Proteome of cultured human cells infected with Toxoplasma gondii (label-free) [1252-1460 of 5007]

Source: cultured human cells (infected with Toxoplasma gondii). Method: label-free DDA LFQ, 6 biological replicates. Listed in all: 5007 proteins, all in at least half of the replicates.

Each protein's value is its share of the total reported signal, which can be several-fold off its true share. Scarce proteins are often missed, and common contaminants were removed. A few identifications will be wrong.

| rank | gene | protein id | name | matched species | share (ppm) | detected in |
| --- | --- | --- | --- | --- | --- | --- |
| 1252 | FKBP10 | Q96AY3 | Peptidyl-prolyl cis-trans isomerase FKBP10 | Homo sapiens | 110 | 6/6 |
| 1253 | MPHOSPH10 | O00566 | U3 small nucleolar ribonucleoprotein protein MPP10 | Homo sapiens | 110 | 6/6 |
| 1254 | TGGT1_234450 | S7UWC7 | Ribosomal protein RPS15A | Toxoplasma gondii | 110 | 6/6 |
| 1255 | PTRH2 | Q9Y3E5 | Peptidyl-tRNA hydrolase 2, mitochondrial | Homo sapiens | 110 | 6/6 |
| 1256 | STRN4 | Q9NRL3 | Striatin-4 | Homo sapiens | 110 | 6/6 |
| 1257 | TGGT1_224850 | S7UWI4 | Polyadenylate-binding protein | Toxoplasma gondii | 110 | 6/6 |
| 1258 | NUP214 | P35658 | Nuclear pore complex protein Nup214 | Homo sapiens | 110 | 6/6 |
| 1259 | H2BC12 | O60814 | Histone H2B type 1-K | Homo sapiens | 110 | 6/6 |
| 1260 | EIF3F | O00303 | Eukaryotic translation initiation factor 3 subunit F | Homo sapiens | 110 | 6/6 |
| 1261 | TGGT1_243570 | A0A125YVY8 | 40S ribosomal protein S26 | Toxoplasma gondii | 110 | 6/6 |
| 1262 | KIF11 | P52732 | Kinesin-like protein KIF11 | Homo sapiens | 110 | 6/6 |
| 1263 | H3-3A | P84243 | Histone H3.3 | Homo sapiens | 110 | 6/6 |
| 1264 | UNC45A | Q9H3U1 | Protein unc-45 homolog A | Homo sapiens | 110 | 6/6 |
| 1265 | MYDGF | Q969H8 | Myeloid-derived growth factor | Homo sapiens | 110 | 6/6 |
| 1266 | TXNDC12 | O95881 | Thioredoxin domain-containing protein 12 | Homo sapiens | 110 | 6/6 |
| 1267 | PRDX5 | P30044 | Peroxiredoxin-5, mitochondrial | Homo sapiens | 110 | 6/6 |
| 1268 | COX6A1 | P12074 | Cytochrome c oxidase subunit 6A1, mitochondrial | Homo sapiens | 110 | 6/6 |
| 1269 | BAZ1A | Q9NRL2 | Bromodomain adjacent to zinc finger domain protein 1A | Homo sapiens | 110 | 6/6 |
| 1270 | UMPS | P11172 | Uridine 5'-monophosphate synthase | Homo sapiens | 110 | 6/6 |
| 1271 | NPM3 | O75607 | Nucleoplasmin-3 | Homo sapiens | 110 | 6/6 |
| 1272 | OTUB1 | Q96FW1 | Ubiquitin thioesterase OTUB1 | Homo sapiens | 110 | 6/6 |
| 1273 | MRPL46 | Q9H2W6 | Large ribosomal subunit protein mL46 | Homo sapiens | 110 | 6/6 |
| 1274 | NOB1 | Q9ULX3 | RNA-binding protein NOB1 | Homo sapiens | 110 | 6/6 |
| 1275 | RBM12 | Q9NTZ6 | RNA-binding protein 12 | Homo sapiens | 110 | 6/6 |
| 1276 | NOC2L | Q9Y3T9 | Nucleolar complex protein 2 homolog | Homo sapiens | 110 | 6/6 |
| 1277 | PSMB2 | P49721 | Proteasome subunit beta type-2 | Homo sapiens | 110 | 6/6 |
| 1278 | POLR2E | P19388 | DNA-directed RNA polymerases I, II, and III subunit RPABC1 | Homo sapiens | 110 | 6/6 |
| 1279 | TIAL1 | Q01085 | Nucleolysin TIAR | Homo sapiens | 110 | 6/6 |
| 1280 | TXNDC17 | Q9BRA2 | Thioredoxin domain-containing protein 17 | Homo sapiens | 110 | 6/6 |
| 1281 | ATP5F1D | P30049 | ATP synthase F(1) complex subunit delta, mitochondrial | Homo sapiens | 110 | 6/6 |
| 1282 | VAPB | O95292 | Vesicle-associated membrane protein-associated protein B/C | Homo sapiens | 110 | 6/6 |
| 1283 | MARCKS | P29966 | Myristoylated alanine-rich C-kinase substrate | Homo sapiens | 110 | 6/6 |
| 1284 | ATP6V1G1 | O75348 | V-type proton ATPase subunit G 1 | Homo sapiens | 110 | 6/6 |
| 1285 | BTF3L4 | Q96K17 | Transcription factor BTF3 homolog 4 | Homo sapiens | 110 | 6/6 |
| 1286 | TGGT1_229010 | S7WIC1 | Rhoptry neck protein RON4 | Toxoplasma gondii | 110 | 6/6 |
| 1287 | AKAP1 | Q92667 | A-kinase anchor protein 1, mitochondrial | Homo sapiens | 110 | 6/6 |
| 1288 | OPA1 | E5KLJ9 | Dynamin-like GTPase OPA1, mitochondrial | Homo sapiens | 110 | 6/6 |
| 1289 | CENPV | Q7Z7K6 | Centromere protein V | Homo sapiens | 110 | 6/6 |
| 1290 | RPF2 | Q9H7B2 | Ribosome production factor 2 homolog | Homo sapiens | 110 | 6/6 |
| 1291 | ITPA | Q9BY32 | Inosine triphosphate pyrophosphatase | Homo sapiens | 110 | 6/6 |
| 1292 | DPYSL2 | Q16555 | Dihydropyrimidinase-related protein 2 | Homo sapiens | 110 | 6/6 |
| 1293 | HOOK3 | Q86VS8 | Protein Hook homolog 3 | Homo sapiens | 110 | 5/6 |
| 1294 | PPP2CA | P67775 | Serine/threonine-protein phosphatase 2A catalytic subunit alpha isoform | Homo sapiens | 110 | 6/6 |
| 1295 | VAMP3 | Q15836 | Vesicle-associated membrane protein 3 | Homo sapiens | 110 | 6/6 |
| 1296 | ATAD1 | Q8NBU5 | Outer mitochondrial transmembrane helix translocase | Homo sapiens | 100 | 6/6 |
| 1297 | SSR4 | P51571 | Translocon-associated protein subunit delta | Homo sapiens | 100 | 6/6 |
| 1298 | DTYMK | P23919 | Thymidylate kinase | Homo sapiens | 100 | 6/6 |
| 1299 | MANF | P55145 | Mesencephalic astrocyte-derived neurotrophic factor | Homo sapiens | 100 | 6/6 |
| 1300 | SUCLG2 | Q96I99 | Succinate--CoA ligase [GDP-forming] subunit beta, mitochondrial | Homo sapiens | 100 | 6/6 |
| 1301 | PPID | Q08752 | Peptidyl-prolyl cis-trans isomerase D | Homo sapiens | 100 | 6/6 |
| 1302 | RBM10 | P98175 | RNA-binding protein 10 | Homo sapiens | 100 | 6/6 |
| 1303 | TGGT1_209290 | S7UIH9 | Ribosomal protein RPS28 | Toxoplasma gondii | 100 | 6/6 |
| 1304 | HK2 | P52789 | Hexokinase-2 | Homo sapiens | 100 | 6/6 |
| 1305 | TTLL12 | Q14166 | Tubulin--tyrosine ligase-like protein 12 | Homo sapiens | 100 | 6/6 |
| 1306 | ERP44 | Q9BS26 | Endoplasmic reticulum resident protein 44 | Homo sapiens | 100 | 6/6 |
| 1307 | BRD2 | P25440 | Bromodomain-containing protein 2 | Homo sapiens | 100 | 6/6 |
| 1308 | DDX47 | Q9H0S4 | Probable ATP-dependent RNA helicase DDX47 | Homo sapiens | 100 | 6/6 |
| 1309 | RPRD1A | Q96P16 | Regulation of nuclear pre-mRNA domain-containing protein 1A | Homo sapiens | 100 | 6/6 |
| 1310 | GATC | O43716 | Glutamyl-tRNA(Gln) amidotransferase subunit C, mitochondrial | Homo sapiens | 100 | 6/6 |
| 1311 | HSDL2 | Q6YN16 | Hydroxysteroid dehydrogenase-like protein 2 | Homo sapiens | 100 | 6/6 |
| 1312 | TGGT1_253430 | A0A125YQ67 | asparagine synthase (glutamine-hydrolyzing) | Toxoplasma gondii | 100 | 6/6 |
| 1313 | HARS1 | P12081 | Histidine--tRNA ligase, cytoplasmic | Homo sapiens | 100 | 6/6 |
| 1314 | NME1 | P15531 | Nucleoside diphosphate kinase A | Homo sapiens | 100 | 6/6 |
| 1315 | SRI | P30626 | Sorcin | Homo sapiens | 100 | 6/6 |
| 1316 | MRPS31 | Q92665 | Small ribosomal subunit protein mS31 | Homo sapiens | 100 | 6/6 |
| 1317 | UCHL3 | P15374 | Ubiquitin carboxyl-terminal hydrolase isozyme L3 | Homo sapiens | 100 | 6/6 |
| 1318 | KLC1 | Q07866 | Kinesin light chain 1 | Homo sapiens | 100 | 6/6 |
| 1319 | SPART | Q8N0X7 | Spartin | Homo sapiens | 100 | 6/6 |
| 1320 | NUP205 | Q92621 | Nuclear pore complex protein Nup205 | Homo sapiens | 100 | 6/6 |
| 1321 | GSR | P00390 | Glutathione reductase, mitochondrial | Homo sapiens | 100 | 6/6 |
| 1322 | RBM17 | Q96I25 | Splicing factor 45 | Homo sapiens | 100 | 6/6 |
| 1323 | FTH1 | P02794 | Ferritin heavy chain | Homo sapiens | 100 | 6/6 |
| 1324 | ELOC | Q15369 | Elongin-C | Homo sapiens | 100 | 6/6 |
| 1325 | DDX39A | O00148 | ATP-dependent RNA helicase DDX39A | Homo sapiens | 100 | 6/6 |
| 1326 | POLR1A | O95602 | DNA-directed RNA polymerase I subunit RPA1 | Homo sapiens | 100 | 6/6 |
| 1327 | TGGT1_204400 | S7UU80 | ATP synthase subunit alpha | Toxoplasma gondii | 100 | 6/6 |
| 1328 | TGGT1_308840 | S7W107 | SAG-related sequence SRS51 | Toxoplasma gondii | 100 | 6/6 |
| 1329 | DYNLRB1 | Q9NP97 | Dynein light chain roadblock-type 1 | Homo sapiens | 100 | 6/6 |
| 1330 | GRWD1 | Q9BQ67 | Glutamate-rich WD repeat-containing protein 1 | Homo sapiens | 100 | 6/6 |
| 1331 | COPS2 | P61201 | COP9 signalosome complex subunit 2 | Homo sapiens | 100 | 6/6 |
| 1332 | CNP | P09543 | 2',3'-cyclic-nucleotide 3'-phosphodiesterase | Homo sapiens | 100 | 6/6 |
| 1333 | NHP2 | Q9NX24 | H/ACA ribonucleoprotein complex subunit 2 | Homo sapiens | 99 | 6/6 |
| 1334 | EEF1A2 | Q05639 | Elongation factor 1-alpha 2 | Homo sapiens | 99 | 6/6 |
| 1335 | SNRPA | P09012 | U1 small nuclear ribonucleoprotein A | Homo sapiens | 99 | 6/6 |
| 1336 | MAP2K2 | P36507 | Dual specificity mitogen-activated protein kinase kinase 2 | Homo sapiens | 99 | 6/6 |
| 1337 | HMOX2 | P30519 | Heme oxygenase 2 | Homo sapiens | 99 | 6/6 |
| 1338 | OCIAD1 | Q9NX40 | OCIA domain-containing protein 1 | Homo sapiens | 98 | 6/6 |
| 1339 | TGGT1_249390 | S7W941 | Glutamate/leucine/phenylalanine/valine dehydrogenase family protein | Toxoplasma gondii | 98 | 6/6 |
| 1340 | GRHPR | Q9UBQ7 | Glyoxylate reductase/hydroxypyruvate reductase | Homo sapiens | 98 | 6/6 |
| 1341 | CEBPZ | Q03701 | CCAAT/enhancer-binding protein zeta | Homo sapiens | 98 | 6/6 |
| 1342 | CYC1 | P08574 | Cytochrome c1, heme protein, mitochondrial | Homo sapiens | 98 | 6/6 |
| 1343 | TGGT1_279390 | A0A125YVJ6 | Putative proliferation-associated protein 2G4 | Toxoplasma gondii | 98 | 6/6 |
| 1344 | NSA2 | O95478 | Ribosome biogenesis protein NSA2 homolog | Homo sapiens | 98 | 6/6 |
| 1345 | TSFM | P43897 | Elongation factor Ts, mitochondrial | Homo sapiens | 98 | 6/6 |
| 1346 | USP10 | Q14694 | Ubiquitin carboxyl-terminal hydrolase 10 | Homo sapiens | 98 | 6/6 |
| 1347 | SCAMP3 | O14828 | Secretory carrier-associated membrane protein 3 | Homo sapiens | 98 | 6/6 |
| 1348 | LIMA1 | Q9UHB6 | LIM domain and actin-binding protein 1 | Homo sapiens | 98 | 6/6 |
| 1349 | UBE2O | Q9C0C9 | (E3-independent) E2 ubiquitin-conjugating enzyme | Homo sapiens | 98 | 6/6 |
| 1350 | TGGT1_257680 | A0A125YYD3 | Calmodulin | Toxoplasma gondii | 98 | 6/6 |
| 1351 | DDX10 | Q13206 | Probable ATP-dependent RNA helicase DDX10 | Homo sapiens | 98 | 6/6 |
| 1352 | NENF | Q9UMX5 | Neudesin | Homo sapiens | 97 | 6/6 |
| 1353 | MRPL58 | Q14197 | Large ribosomal subunit protein mL62 | Homo sapiens | 97 | 6/6 |
| 1354 | BCCIP | Q9P287 | BRCA2 and CDKN1A-interacting protein | Homo sapiens | 97 | 6/6 |
| 1355 | DSTN | P60981 | Destrin | Homo sapiens | 97 | 6/6 |
| 1356 | PPAN | Q9NQ55 | Suppressor of SWI4 1 homolog | Homo sapiens | 97 | 6/6 |
| 1357 | PSMD12 | O00232 | 26S proteasome non-ATPase regulatory subunit 12 | Homo sapiens | 96 | 6/6 |
| 1358 | TGGT1_311090 | A0A125YG09 | Ubiquitin carboxyl-terminal hydrolase | Toxoplasma gondii | 96 | 6/6 |
| 1359 | RNH1 | P13489 | Ribonuclease inhibitor | Homo sapiens | 96 | 6/6 |
| 1360 | PELO | Q9BRX2 | Protein pelota homolog | Homo sapiens | 96 | 6/6 |
| 1361 | ACTR2 | P61160 | Actin-related protein 2 | Homo sapiens | 96 | 6/6 |
| 1362 | SNX12 | Q9UMY4 | Sorting nexin-12 | Homo sapiens | 96 | 6/6 |
| 1363 | TGGT1_268200 | A0A125YJ74 | RNA recognition motif-containing protein | Toxoplasma gondii | 96 | 6/6 |
| 1364 | DNAJC9 | Q8WXX5 | DnaJ homolog subfamily C member 9 | Homo sapiens | 96 | 6/6 |
| 1365 | LSM12 | Q3MHD2 | Protein LSM12 | Homo sapiens | 96 | 6/6 |
| 1366 | TGGT1_290660 | A0A125YNP2 | RNA recognition motif-containing protein | Toxoplasma gondii | 96 | 6/6 |
| 1367 | TTC4 | O95801 | Tetratricopeptide repeat protein 4 | Homo sapiens | 96 | 6/6 |
| 1368 | NDUFA7 | O95182 | NADH dehydrogenase [ubiquinone] 1 alpha subcomplex subunit 7 | Homo sapiens | 96 | 6/6 |
| 1369 | YME1L1 | Q96TA2 | ATP-dependent zinc metalloprotease YME1L1 | Homo sapiens | 95 | 6/6 |
| 1370 | EEF1E1 | O43324 | Eukaryotic translation elongation factor 1 epsilon-1 | Homo sapiens | 95 | 6/6 |
| 1371 | AK1 | P00568 | Adenylate kinase isoenzyme 1 | Homo sapiens | 95 | 6/6 |
| 1372 | DHX36 | Q9H2U1 | ATP-dependent DNA/RNA helicase DHX36 | Homo sapiens | 95 | 6/6 |
| 1373 | UBE2I | P63279 | SUMO-conjugating enzyme UBC9 | Homo sapiens | 95 | 6/6 |
| 1374 | PYGL | P06737 | Glycogen phosphorylase, liver form | Homo sapiens | 95 | 6/6 |
| 1375 | TMEM109 | Q9BVC6 | Voltage-gated monoatomic cation channel TMEM109 | Homo sapiens | 95 | 6/6 |
| 1376 | VRK1 | Q99986 | Serine/threonine-protein kinase VRK1 | Homo sapiens | 95 | 6/6 |
| 1377 | EPB41 | P11171 | Protein 4.1 | Homo sapiens | 95 | 6/6 |
| 1378 | QKI | Q96PU8 | KH domain-containing RNA-binding protein QKI | Homo sapiens | 95 | 6/6 |
| 1379 | LARP4 | Q71RC2 | La-related protein 4 | Homo sapiens | 95 | 6/6 |
| 1380 | TGGT1_209910 | A0A125YMF4 | Histone H2B | Toxoplasma gondii | 95 | 6/6 |
| 1381 | ATP6V1E1 | P36543 | V-type proton ATPase subunit E 1 | Homo sapiens | 94 | 6/6 |
| 1382 | CLINT1 | Q14677 | Clathrin interactor 1 | Homo sapiens | 94 | 6/6 |
| 1383 | NOMO1 | Q15155 | BOS complex subunit NOMO1 | Homo sapiens | 94 | 6/6 |
| 1384 | TGGT1_228470 | A0A125YX54 | Ribosomal protein L15 | Toxoplasma gondii | 94 | 6/6 |
| 1385 | TGGT1_219850 | S7V2A6 | proline--tRNA ligase | Toxoplasma gondii | 94 | 6/6 |
| 1386 | AMOT | Q4VCS5 | Angiomotin | Homo sapiens | 94 | 6/6 |
| 1387 | TACO1 | Q9BSH4 | Translational activator of cytochrome c oxidase 1 | Homo sapiens | 94 | 6/6 |
| 1388 | TYMS | P04818 | Thymidylate synthase | Homo sapiens | 94 | 6/6 |
| 1389 | TGGT1_410370 | S7VU98 | Putative transmembrane protein | Toxoplasma gondii | 94 | 6/6 |
| 1390 | TGGT1_291930 | S7W432 | RNA recognition motif-containing protein | Toxoplasma gondii | 94 | 6/6 |
| 1391 | TGGT1_219320 | S7V1S3 | acid phosphatase | Toxoplasma gondii | 94 | 6/6 |
| 1392 | MRPL24 | Q96A35 | Large ribosomal subunit protein uL24m | Homo sapiens | 94 | 6/6 |
| 1393 | UBE2S | Q16763 | Ubiquitin-conjugating enzyme E2 S | Homo sapiens | 93 | 6/6 |
| 1394 | FDPS | P14324 | Farnesyl pyrophosphate synthase | Homo sapiens | 93 | 6/6 |
| 1395 | PMPCB | O75439 | Mitochondrial-processing peptidase subunit beta | Homo sapiens | 93 | 6/6 |
| 1396 | ALDH5A1 | P51649 | Succinate-semialdehyde dehydrogenase, mitochondrial | Homo sapiens | 93 | 6/6 |
| 1397 | NCAPD2 | Q15021 | Condensin complex subunit 1 | Homo sapiens | 93 | 6/6 |
| 1398 | DNAJB1 | P25685 | DnaJ homolog subfamily B member 1 | Homo sapiens | 93 | 6/6 |
| 1399 | PPAT | Q06203 | Amidophosphoribosyltransferase | Homo sapiens | 93 | 6/6 |
| 1400 | NUFIP2 | Q7Z417 | FMR1-interacting protein NUFIP2 | Homo sapiens | 93 | 6/6 |
| 1401 | DDX52 | Q9Y2R4 | Probable ATP-dependent RNA helicase DDX52 | Homo sapiens | 93 | 6/6 |
| 1402 | MFAP1 | P55081 | Microfibrillar-associated protein 1 | Homo sapiens | 93 | 6/6 |
| 1403 | CD2BP2 | O95400 | CD2 antigen cytoplasmic tail-binding protein 2 | Homo sapiens | 93 | 6/6 |
| 1404 | RRP9 | O43818 | U3 small nucleolar RNA-interacting protein 2 | Homo sapiens | 93 | 6/6 |
| 1405 | MAGED2 | Q9UNF1 | Melanoma-associated antigen D2 | Homo sapiens | 92 | 6/6 |
| 1406 | UBE2V1 | Q13404 | Ubiquitin-conjugating enzyme E2 variant 1 | Homo sapiens | 92 | 6/6 |
| 1407 | MRPL53 | Q96EL3 | Large ribosomal subunit protein mL53 | Homo sapiens | 92 | 6/6 |
| 1408 | MRPL1 | Q9BYD6 | Large ribosomal subunit protein uL1m | Homo sapiens | 92 | 6/6 |
| 1409 | USP14 | P54578 | Ubiquitin carboxyl-terminal hydrolase 14 | Homo sapiens | 92 | 6/6 |
| 1410 | SLC25A11 | Q02978 | Mitochondrial 2-oxoglutarate/malate carrier protein | Homo sapiens | 92 | 6/6 |
| 1411 | THOC3 | Q96J01 | THO complex subunit 3 | Homo sapiens | 92 | 6/6 |
| 1412 | RAB10 | P61026 | Ras-related protein Rab-10 | Homo sapiens | 92 | 6/6 |
| 1413 | TFG | Q92734 | Protein TFG | Homo sapiens | 92 | 6/6 |
| 1414 | SQSTM1 | Q13501 | Sequestosome-1 | Homo sapiens | 92 | 6/6 |
| 1415 | SUCLA2 | Q9P2R7 | Succinate--CoA ligase [ADP-forming] subunit beta, mitochondrial | Homo sapiens | 91 | 6/6 |
| 1416 | CRKL | P46109 | Crk-like protein | Homo sapiens | 91 | 6/6 |
| 1417 | TOMM40 | O96008 | Mitochondrial import receptor subunit TOM40 homolog | Homo sapiens | 91 | 6/6 |
| 1418 | MRM3 | Q9HC36 | rRNA methyltransferase 3, mitochondrial | Homo sapiens | 91 | 6/6 |
| 1419 | PGLS | O95336 | 6-phosphogluconolactonase | Homo sapiens | 91 | 6/6 |
| 1420 | RPL7L1 | Q6DKI1 | Ribosomal protein uL30-like | Homo sapiens | 91 | 6/6 |
| 1421 | EEA1 | Q15075 | Early endosome antigen 1 | Homo sapiens | 91 | 6/6 |
| 1422 | UPF3B | Q9BZI7 | Regulator of nonsense transcripts 3B | Homo sapiens | 91 | 6/6 |
| 1423 | RPL37 | P61927 | Large ribosomal subunit protein eL37 | Homo sapiens | 91 | 6/6 |
| 1424 | TGGT1_216000 | A0A125YIN0 | Alveolin domain containing intermediate filament IMC3 | Toxoplasma gondii | 91 | 6/6 |
| 1425 | PRP4K | Q13523 | Serine/threonine-protein kinase PRP4 homolog | Homo sapiens | 91 | 6/6 |
| 1426 | MRPL28 | Q13084 | Large ribosomal subunit protein bL28m | Homo sapiens | 90 | 6/6 |
| 1427 | HBS1L | Q9Y450 | HBS1-like protein | Homo sapiens | 90 | 6/6 |
| 1428 | METAP1 | P53582 | Methionine aminopeptidase 1 | Homo sapiens | 90 | 6/6 |
| 1429 | H3C1/H3-4/H3-5 | P68431 | Histone H3.1 | Homo sapiens | 90 | 6/6 |
| 1430 | KIF2A | O00139 | Kinesin-like protein KIF2A | Homo sapiens | 90 | 6/6 |
| 1431 | TGGT1_277080 | S7W847 | Microneme protein MIC5 | Toxoplasma gondii | 90 | 6/6 |
| 1432 | COPE | O14579 | Coatomer subunit epsilon | Homo sapiens | 90 | 6/6 |
| 1433 | PSME2 | Q9UL46 | Proteasome activator complex subunit 2 | Homo sapiens | 90 | 6/6 |
| 1434 | MRPL13 | Q9BYD1 | Large ribosomal subunit protein uL13m | Homo sapiens | 90 | 6/6 |
| 1435 | SEC22B | O75396 | Vesicle-trafficking protein SEC22b | Homo sapiens | 90 | 6/6 |
| 1436 | LRPAP1 | P30533 | Alpha-2-macroglobulin receptor-associated protein | Homo sapiens | 90 | 6/6 |
| 1437 | GAP45 | A0A125YXT6 | GAP45 protein | Toxoplasma gondii | 89 | 6/6 |
| 1438 | HMBS | P08397 | Porphobilinogen deaminase | Homo sapiens | 89 | 6/6 |
| 1439 | PSMB4 | P28070 | Proteasome subunit beta type-4 | Homo sapiens | 89 | 6/6 |
| 1440 | NMT1 | P30419 | Glycylpeptide N-tetradecanoyltransferase 1 | Homo sapiens | 89 | 6/6 |
| 1441 | CORO7-PAM16 | A0A0A6YYL4 | Coronin | Homo sapiens | 89 | 6/6 |
| 1442 | SCFD1 | Q8WVM8 | Sec1 family domain-containing protein 1 | Homo sapiens | 89 | 6/6 |
| 1443 | AASDHPPT | Q9NRN7 | L-aminoadipate-semialdehyde dehydrogenase-phosphopantetheinyl transferase | Homo sapiens | 89 | 6/6 |
| 1444 | SRRM1 | Q8IYB3 | Serine/arginine repetitive matrix protein 1 | Homo sapiens | 89 | 6/6 |
| 1445 | FAM120A | Q9NZB2 | Constitutive coactivator of PPAR-gamma-like protein 1 | Homo sapiens | 88 | 6/6 |
| 1446 | SNRPC | P09234 | U1 small nuclear ribonucleoprotein C | Homo sapiens | 88 | 6/6 |
| 1447 | MAT2B | Q9NZL9 | Methionine adenosyltransferase 2 subunit beta | Homo sapiens | 88 | 6/6 |
| 1448 | TGGT1_254440 | A0A125YT48 | Ribosomal protein RPL12 | Toxoplasma gondii | 88 | 6/6 |
| 1449 | MBD3 | O95983 | Methyl-CpG-binding domain protein 3 | Homo sapiens | 88 | 6/6 |
| 1450 | IDH2 | P48735 | Isocitrate dehydrogenase [NADP], mitochondrial | Homo sapiens | 88 | 6/6 |
| 1451 | CLTB | P09497 | Clathrin light chain B | Homo sapiens | 88 | 6/6 |
| 1452 | POLR1C | O15160 | DNA-directed RNA polymerases I and III subunit RPAC1 | Homo sapiens | 88 | 6/6 |
| 1453 | DAP3 | P51398 | Small ribosomal subunit protein mS29 | Homo sapiens | 88 | 6/6 |
| 1454 | PNO1 | Q9NRX1 | RNA-binding protein PNO1 | Homo sapiens | 88 | 6/6 |
| 1455 | TIMM8B | Q9Y5J9 | Mitochondrial import inner membrane translocase subunit Tim8 B | Homo sapiens | 87 | 6/6 |
| 1456 | TOMM22 | Q9NS69 | Mitochondrial import receptor subunit TOM22 homolog | Homo sapiens | 87 | 6/6 |
| 1457 | NTPCR | Q9BSD7 | Cancer-related nucleoside-triphosphatase | Homo sapiens | 87 | 6/6 |
| 1458 | TGGT1_260440 | S7UYY1 | Nuclear factor NF3 | Toxoplasma gondii | 87 | 6/6 |
| 1459 | EXOSC3 | Q9NQT5 | Exosome complex component RRP40 | Homo sapiens | 87 | 6/6 |
| 1460 | NOSIP | Q9Y314 | Nitric oxide synthase-interacting protein | Homo sapiens | 87 | 6/6 |